Title: Oryza sativa Os02g0475300, Os02g0475300 protein [Q6K741]

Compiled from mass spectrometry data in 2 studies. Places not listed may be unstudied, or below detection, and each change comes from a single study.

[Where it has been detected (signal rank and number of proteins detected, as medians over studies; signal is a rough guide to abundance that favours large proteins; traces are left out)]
- shoot (Oryza sativa with Rhizoctonia solani) — rank 2300 of 4300 (1 study)
- shoot — rank 2600 of 4300 (1 study)
- leaf — rank 4200 of 6200 (1 study)